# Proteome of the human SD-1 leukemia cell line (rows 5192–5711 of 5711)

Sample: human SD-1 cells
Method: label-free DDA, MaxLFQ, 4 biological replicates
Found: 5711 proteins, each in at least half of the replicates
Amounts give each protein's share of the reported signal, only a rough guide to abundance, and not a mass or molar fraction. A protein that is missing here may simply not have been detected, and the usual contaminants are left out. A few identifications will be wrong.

gene	abundance (ppm)	seen in
LPIN1	5.1	4/4
TPST2	5.1	3/4
GTPBP8	5.1	4/4
DENND1A	5.1	4/4
CDK5RAP1	5.1	3/4
MAPK9	5.1	3/4
NECAP1	5.1	4/4
GTF2A1	5.1	2/4
ATP11B	5.1	4/4
NME6	5.1	4/4
RHOF	5	2/4
FYN	5	4/4
TSEN54	5	4/4
CKAP2L	5	3/4
MLLT11	5	4/4
RASA2	5	2/4
PIKFYVE	5	4/4
RAD1	5	3/4
ZNF668	5	3/4
FAM118B	5	3/4
ZMAT3	5	3/4
NEFH	5	3/4
TFAP4	5	2/4
MOB2	5	3/4
NPC1	5	4/4
FSD1L	4.9	4/4
SFT2D3	4.9	2/4
TOP3B	4.9	4/4
METTL15	4.9	4/4
C1GALT1	4.9	3/4
ZFC3H1	4.9	4/4
MCRIP2	4.9	2/4
NADK	4.9	4/4
CASP10	4.9	4/4
ESPL1	4.9	4/4
MT2A/MT1G	4.9	3/4
CENPU	4.9	2/4
CEP250	4.9	2/4
ITGA5	4.9	4/4
BARD1	4.9	3/4
CWF19L2	4.8	4/4
DPH6	4.8	4/4
GSE1	4.8	3/4
EMILIN2	4.8	2/4
CENPH	4.8	4/4
ALKBH4	4.8	4/4
MTFR1L	4.8	4/4
DERPC	4.8	3/4
DNAJB2	4.8	3/4
MSL2	4.8	4/4
RFXAP	4.8	4/4
PDE6D	4.8	2/4
TTC33	4.8	4/4
ABCB8	4.8	3/4
PIAS4	4.8	3/4
NAGLU	4.8	4/4
ZNF592	4.7	3/4
IGSF8	4.7	4/4
ZNRF2	4.7	4/4
TPRN	4.7	3/4
CLK2	4.7	4/4
CCL3/CCL3L1/CCL15/…	4.7	2/4
FBXO3	4.7	3/4
SPAG1	4.7	4/4
TCEAL3/TCEAL5/TCEAL6	4.7	4/4
MFN1	4.6	3/4
CDC7	4.6	4/4
GRAMD4	4.6	3/4
MED10	4.6	3/4
RBMXL1	4.6	4/4
MTG2	4.6	4/4
AMDHD2	4.6	3/4
RAI1	4.6	4/4
CDK8	4.6	2/4
DAG1	4.6	3/4
MKKS	4.6	3/4
SYTL1	4.6	4/4
TRIM38	4.6	4/4
MCRS1	4.6	3/4
C2orf49	4.6	2/4
HEATR6	4.5	4/4
NME4	4.5	4/4
SCYL3	4.5	4/4
PCYOX1L	4.5	3/4
BRMS1	4.5	3/4
TMPPE	4.5	4/4
ARK2N	4.5	3/4
ATG12	4.5	4/4
SDHAF3	4.5	4/4
OSGEPL1	4.5	4/4
ANAPC16	4.5	4/4
WDR73	4.5	4/4
INPP5K	4.4	4/4
SLC30A7	4.4	4/4
PLCL2	4.4	4/4
SLC39A10	4.4	3/4
THAP11	4.4	4/4
FCSK	4.4	4/4
STIM2	4.4	3/4
TNFRSF17	4.4	4/4
TRIM11	4.4	3/4
QNG1	4.4	3/4
BRCA1	4.4	4/4
ERCC5	4.4	3/4
CHST14	4.3	3/4
GCAT	4.3	3/4
RPS6KB2	4.3	3/4
EBF1	4.3	4/4
CAMLG	4.3	3/4
ASPH	4.3	3/4
CDC26	4.3	2/4
SAMD9L	4.3	4/4
UBR3	4.3	2/4
RFXANK	4.3	4/4
NEMP1	4.3	2/4
NPAT	4.3	3/4
CBX8	4.3	2/4
PARS2	4.3	4/4
MPV17	4.3	3/4
ZBTB33	4.3	3/4
ING3	4.3	4/4
DMAC2L	4.3	3/4
ARFRP1	4.3	3/4
ZDHHC13	4.3	3/4
NPRL3	4.2	4/4
TLR2	4.2	2/4
RNASE6	4.2	2/4
CCDC167	4.2	2/4
PDLIM2	4.2	2/4
FUT8	4.2	3/4
MT-ND2	4.2	2/4
NDOR1	4.2	4/4
RNF13	4.2	3/4
ESCO2	4.2	3/4
MLLT3	4.2	4/4
HAUS3	4.2	4/4
CARNMT1	4.2	4/4
SLC12A9	4.2	4/4
TMEM68	4.2	3/4
FMNL2	4.2	4/4
FOXP4	4.1	4/4
ARRB1	4.1	2/4
MACC1	4.1	4/4
ARL2BP	4.1	3/4
RYBP	4.1	3/4
TDRKH	4.1	3/4
NAB2	4.1	4/4
PTGFRN	4	3/4
SLC9A6	4	4/4
IL10RB	4	3/4
RETREG2	4	4/4
SNX25	4	4/4
RASSF4	4	4/4
MTMR2	4	4/4
MTERF4	4	4/4
RP9	4	3/4
QSOX1	4	3/4
DGAT1	4	4/4
NCOA3	4	4/4
PIGU	4	2/4
SMIM20	4	4/4
CYRIA	4	4/4
TIMP1	4	4/4
GALNT6	4	4/4
ACBD5	3.9	3/4
ORMDL3	3.9	4/4
ROBO2	3.9	2/4
TASOR2	3.9	4/4
BCAS3	3.9	3/4
RAB33B	3.9	3/4
TGFBRAP1	3.9	4/4
DESI2	3.9	4/4
SPRYD3	3.9	4/4
DGUOK	3.9	2/4
ALG9	3.9	2/4
SNRNP27	3.9	2/4
GCHFR	3.8	4/4
VPS72	3.8	2/4
RAB2B	3.8	4/4
MRPS12	3.8	2/4
RALGAPA2	3.8	3/4
TCEAL4	3.8	4/4
SPIN1	3.8	2/4
MTRES1	3.8	2/4
PPP1R16B	3.8	4/4
PC	3.8	3/4
NAA38	3.8	4/4
ARL15	3.8	2/4
NDUFAF6	3.8	3/4
CHPF2	3.8	2/4
ZMIZ2	3.8	4/4
SCNM1	3.8	4/4
CAMK1	3.8	2/4
CASP9	3.8	4/4
MSL3	3.8	3/4
SMDT1	3.7	4/4
OPLAH	3.7	2/4
LGALSL	3.7	4/4
TLE5	3.7	3/4
DHRS9	3.7	4/4
SEC22A	3.7	3/4
NFKBIA	3.7	3/4
RNPC3	3.7	4/4
SLC16A10	3.6	2/4
KLC4	3.6	2/4
INO80E	3.6	4/4
ALKBH8	3.6	3/4
METTL17	3.6	4/4
DNA2	3.6	4/4
MRPS21	3.6	3/4
MYO5C	3.6	2/4
APLP2	3.6	2/4
TRAPPC6A	3.6	4/4
RNF170	3.6	4/4
LIAT1	3.6	4/4
ALG10/ALG10B	3.6	3/4
STK25	3.6	4/4
RPP25L	3.6	4/4
NCBP2AS2	3.6	2/4
BEND3	3.5	3/4
BCL7B	3.5	2/4
VCPKMT	3.5	3/4
ZBED1	3.5	4/4
DENND10/DENND10P1	3.5	3/4
DHRS13	3.5	4/4
NLRX1	3.5	4/4
POP4	3.5	2/4
DYSF	3.5	4/4
YBEY	3.5	4/4
SLC25A17	3.5	4/4
METTL8	3.5	4/4
GBP1	3.5	4/4
ZNF385A	3.4	3/4
BCAR1	3.4	3/4
MRTFB	3.4	4/4
AP3M2	3.4	4/4
SLC35B1	3.4	3/4
NCALD	3.4	4/4
INO80C	3.4	3/4
INTS15	3.4	3/4
THEM4	3.4	3/4
TM2D3	3.4	4/4
RBM23	3.4	4/4
MND1	3.4	2/4
LETMD1	3.4	3/4
ZFYVE16	3.4	3/4
SNX19	3.4	3/4
F10	3.3	2/4
ANGEL2	3.3	3/4
SAMSN1	3.3	4/4
ZNF687	3.3	2/4
ZNF691	3.3	3/4
CDK17	3.3	3/4
ZCCHC9	3.2	2/4
PAN2	3.2	3/4
LRRC1	3.2	4/4
DOCK5	3.2	2/4
HLTF	3.2	4/4
ARL8A	3.2	3/4
MRPL34	3.2	2/4
CLSPN	3.2	2/4
NFYA	3.2	3/4
BNIP2	3.2	4/4
UBIAD1	3.2	2/4
MKNK1	3.2	3/4
GORAB	3.1	2/4
GDAP2	3.1	4/4
TSEN34	3.1	4/4
POMK	3.1	2/4
EVI2B	3.1	2/4
AP5B1	3.1	3/4
NCOA4	3.1	2/4
USF2	3.1	2/4
LIAS	3.1	3/4
TMEM69	3.1	2/4
TRNAU1AP	3.1	2/4
SLC39A9	3.1	3/4
AP3S2/ARPIN	3.1	2/4
TMEM14C	3	2/4
COA1	3	3/4
TP53	3	3/4
FBRS	3	2/4
ZFX/ZFY	3	2/4
CTBS	3	2/4
ANO10	3	2/4
LIMK1	3	3/4
DTWD2	3	3/4
MTO1	3	2/4
NLRP1	3	2/4
SINHCAF	3	3/4
FBXO42	3	3/4
R3HCC1	2.9	3/4
ACOX3	2.9	2/4
TTC28	2.9	2/4
YOD1	2.9	4/4
FAM20B	2.9	2/4
ICMT	2.9	3/4
ATAD5	2.9	2/4
EMC9	2.9	4/4
ANKRD22	2.9	2/4
TNRC6A	2.9	3/4
DENND11	2.8	3/4
POGK	2.8	2/4
ZNF579	2.8	3/4
VHL	2.8	2/4
ABITRAM	2.8	2/4
DNAJB14	2.8	2/4
BLTP3B	2.8	3/4
THAP12	2.8	2/4
CLN3	2.8	3/4
DPF3	2.8	3/4
DERL2	2.8	3/4
ARSB	2.8	3/4
CLDND1	2.7	3/4
ARB2A	2.7	2/4
SLC9A1	2.7	4/4
N4BP2	2.7	2/4
STXBP5	2.7	4/4
DOLPP1	2.7	2/4
AP4B1	2.7	2/4
NEDD9	2.7	3/4
YY1AP1	2.7	2/4
EMC4	2.7	2/4
DCP2	2.7	2/4
MZT1	2.6	3/4
MYOF	2.6	3/4
ATG13	2.6	2/4
XXYLT1	2.6	2/4
DMXL2	2.6	2/4
SFMBT2	2.5	3/4
ATG4C	2.5	3/4
RNF25	2.5	2/4
NCKAP1	2.5	3/4
MEIS1	2.5	3/4
RAD51AP1	2.5	2/4
MEAF6	2.5	2/4
BPGM	2.5	2/4
SNTB1	2.5	2/4
SLC9A7	2.5	2/4
CARD9	2.5	3/4
DFFB	2.5	4/4
RXRA	2.5	2/4
DHX35	2.4	2/4
RAB39B	2.4	2/4
SIN3B	2.4	3/4
SNX20	2.4	3/4
KDSR	2.4	2/4
WDR62	2.4	2/4
UQCC4	2.4	2/4
SLC39A8	2.4	2/4
TEFM	2.4	2/4
STARD3NL	2.4	2/4
SENP6	2.4	2/4
CPNE8	2.4	3/4
CASP1	2.4	2/4
ATG2B	2.4	2/4
BIRC5	2.3	2/4
PTPN18	2.3	2/4
TLE4	2.3	2/4
ZBTB7B	2.3	2/4
SGSH	2.3	2/4
PKNOX1	2.3	3/4
MIEF1	2.3	2/4
RUFY3	2.3	2/4
RARS2	2.3	2/4
POLM	2.3	3/4
XRCC3	2.3	4/4
TRMU	2.2	2/4
PHF21A	2.2	3/4
RABAC1	2.2	2/4
RNASEH1	2.2	2/4
MEN1	2.2	2/4
FHIT	2.2	2/4
PDZD11	2.2	3/4
PIK3R6	2.2	2/4
SV2A	2.2	2/4
ANKRD39	2.2	2/4
UBAC2	2.2	2/4
IVL	2.2	3/4
TMEM128	2.2	2/4
ARL6IP6	2.2	2/4
CNST	2.2	3/4
PRR11	2.2	2/4
NOCT	2.1	2/4
BAP1	2.1	2/4
GGT5	2.1	2/4
PIK3CA	2.1	3/4
FYCO1	2.1	2/4
SLC5A3	2.1	2/4
TCAF1	2.1	3/4
TWNK	2.1	2/4
IPO13	2.1	2/4
KDM1B	2	3/4
WRAP53	2	2/4
TBC1D17	2	2/4
SLC2A5	2	2/4
RMI2	2	2/4
SLC44A2	2	2/4
NUDT3	2	2/4
SNRK	1.9	2/4
TAB2	1.9	2/4
MTHFSD	1.9	2/4
CRADD	1.9	2/4
MANEA	1.9	2/4
BAD	1.9	2/4
MSMO1	1.9	2/4
ATG101	1.9	3/4
CENPK	1.9	2/4
MSL1	1.9	2/4
ENOSF1	1.8	2/4
ABHD17B	1.8	2/4
TOMM6	1.8	4/4
UQCC3	1.8	2/4
TENT2	1.8	2/4
MANBA	1.8	2/4
MKNK2	1.8	2/4
CSNK1G1	1.8	3/4
TRIM47	1.8	2/4
GLRX2	1.8	2/4
FIGNL1	1.8	2/4
ZFTRAF1	1.8	2/4
ZBTB9	1.8	2/4
HEMK2	1.7	4/4
TWSG1	1.7	2/4
SCARB2	1.7	2/4
TTC17	1.7	2/4
RNF149	1.7	4/4
SIRT3	1.7	2/4
GPR108	1.7	2/4
NEU1	1.7	2/4
BSDC1	1.7	2/4
TPBG	1.7	3/4
C1orf52	1.7	2/4
ICOSLG	1.7	2/4
QPRT	1.7	2/4
RNF168	1.7	2/4
PIGO	1.7	2/4
RANBP10	1.6	2/4
ERICH1	1.6	2/4
MYBL2	1.6	2/4
C6orf89	1.6	2/4
GAA	1.6	3/4
PANK2	1.6	2/4
NR2C2	1.6	2/4
MEA1	1.6	2/4
ALKBH3	1.6	2/4
DNAJB4	1.6	2/4
MICALL2	1.6	2/4
ALG12	1.6	2/4
OAS3	1.5	4/4
TMC6	1.5	2/4
SLC37A4	1.5	2/4
DVL3	1.5	2/4
SMAD5	1.5	2/4
NCOA6	1.5	2/4
PRMT9	1.5	2/4
AEBP2	1.5	2/4
IFNGR1	1.5	2/4
AGO3	1.5	2/4
SNTB2	1.5	2/4
KIFAP3	1.4	2/4
SNX7	1.4	2/4
KYAT1	1.4	2/4
FRMD8	1.4	2/4
RAD54B	1.4	2/4
PLA2G15	1.4	2/4
PI4K2B	1.4	2/4
TOMM40L	1.4	2/4
MAPKAP1	1.4	2/4
HJURP	1.4	2/4
CERS5	1.4	2/4
SMIM7	1.4	2/4
PGS1	1.4	2/4
MYO19	1.4	2/4
BET1L	1.3	2/4
YEATS2	1.3	2/4
SNX4	1.3	2/4
ZCCHC4	1.3	2/4
EEF1AKMT2	1.3	2/4
TLCD1	1.3	2/4
UEVLD	1.3	2/4
UBE2J2	1.3	2/4
LSM5	1.3	2/4
CD274	1.3	2/4
PRDM10	1.2	2/4
CNOT8	1.2	2/4
ARHGAP12	1.2	2/4
PNPLA4	1.2	2/4
ZNF121	1.2	2/4
LLGL1	1.2	2/4
TBXAS1	1.2	3/4
LGALS8	1.1	2/4
REEP3	1.1	2/4
PUSL1	1.1	2/4
NECTIN1	1.1	2/4
AMD1	1.1	2/4
AKAP10	1.1	2/4
CFAP36	1.1	2/4
PLXDC2	1.1	2/4
GPBP1L1	1.1	2/4
UPRT	1.1	2/4
RASAL2	1.1	2/4
AMMECR1	1	2/4
PDP1	1	2/4
ANAPC13	1	2/4
TMEM39A	1	2/4
TRAPPC2/TRAPPC2B	0.98	2/4
ZNF444	0.97	2/4
KIF21B	0.95	2/4
USP32	0.91	2/4
FBXO28	0.89	2/4
ANKRD46	0.84	2/4
SMG5	0.83	2/4
SLC2A6	0.82	2/4
ABI2	0.81	2/4
IL21R	0.79	2/4
PRR3	0.76	2/4
CADPS2	0.67	2/4
ZYG11B	0.65	2/4
OBSL1	0.63	2/4